# minE, Cell division topological specificity factor, Escherichia coli

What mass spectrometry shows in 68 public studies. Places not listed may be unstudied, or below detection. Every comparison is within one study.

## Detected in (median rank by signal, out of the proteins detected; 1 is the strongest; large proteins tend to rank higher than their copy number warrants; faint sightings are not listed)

- cultured cells (Escherichia coli with Piromyces finnis)	#410 of 1600 (1 study)
- cultured cells (Escherichia coli with Escherichia phage hildybeyeler)	#540 of 2400 (1 study)
- cultured cells (Escherichia coli with Escherichia virus T7)	#590 of 2700 (1 study)
- cultured cells	#560 of 1700 (58 studies, middle half 450 to 690)
- biofilm	#750 of 2100 (2 studies, 610 to 900)
- cultured cells (Escherichia coli with Eggerthella lenta)	#740 of 1300 (1 study)
- SNU-C5 cells (Homo sapiens with Escherichia coli)	#5700 of 9100 (1 study)

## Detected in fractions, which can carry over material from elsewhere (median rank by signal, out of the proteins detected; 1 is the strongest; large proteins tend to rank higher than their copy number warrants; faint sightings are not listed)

- cultured cells, soluble fraction	#170 of 2100 (1 study)
- cultured cells, 50S ribosomal subunits	#110 of 560 (1 study)
- cultured cells, insoluble fraction	#240 of 2100 (1 study)
- cultured cells, protein aggregates	#690 of 2400 (1 study)

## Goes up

- L31 deletion vs wild type, in Escherichia coli K-12 MG1655 cells: 1.9-fold (n=3)
- sdsR deletion vs wild type, in Escherichia coli K-12 MG1655 cells grown in Gutnick minimal medium and nitrogen-starved for 24 h: 1.3-fold (n=3)
- evolved K4Me1 vs K4e parental strain, during mevalonate production, in engineered formatotrophic Escherichia coli K4 strains carrying the mevalonate pathway plasmid: 1.5-fold (n=4)
- evolved K4Me1 vs K4e parental strain, in engineered formatotrophic Escherichia coli K4 strains: 2.8-fold (n=3)
- evolved K4Me2 vs K4e parental strain, in engineered formatotrophic Escherichia coli K4 strains: 2.4-fold (n=3)
- EPEC-1 TirAA infection (2 h) vs uninfected, in human SNU-C5 colorectal cancer cells: 95-fold (n=2)

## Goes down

- periplasmic hGH production (DsbA signal peptide) vs empty vector, in Escherichia coli W3110 Δrha cells carrying a rhamnose-inducible expression vector, grown in LB: 2-fold (n=3)
- periplasmic hGH production (Hbp signal peptide) vs empty vector, in Escherichia coli W3110 Δrha cells carrying a rhamnose-inducible expression vector, grown in LB: 3-fold (n=3)
- periplasmic hGH production (OmpA signal peptide) vs empty vector, in Escherichia coli W3110 Δrha cells carrying a rhamnose-inducible expression vector, grown in LB: 1.6-fold (n=3)
- periplasmic hGH production (PhoA signal peptide) vs empty vector, in Escherichia coli W3110 Δrha cells carrying a rhamnose-inducible expression vector, grown in LB: 5-fold (n=3)
- hfq deletion vs wild type, in Escherichia coli K-12 MG1655 cells grown in Gutnick minimal medium and nitrogen-starved for 24 h: 1.5-fold (n=3)
- corramycin (0.125x MIC) vs DMSO, in Escherichia coli ATCC 25922 cells grown in LB to early stationary phase: 2.2-fold (n=4)

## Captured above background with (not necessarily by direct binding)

- DXPS-ABP 1 adduct pull-down vs biotin control, in pull-downs from Escherichia coli MG1655 lysate with immobilized DXPS-ABP 1 adducts: 3.8-fold (n=3, technical repeats)

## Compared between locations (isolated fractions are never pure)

- Tris/Triton X-100-soluble fraction vs Tris-soluble fraction, in Escherichia coli K-12 MG1655 cells grown in LB to early stationary phase: quantified only in Tris-soluble (n=3)
- outer membrane vesicles vs parent whole bacteria, in Escherichia coli cultured cells: 7.6-fold higher (n=3)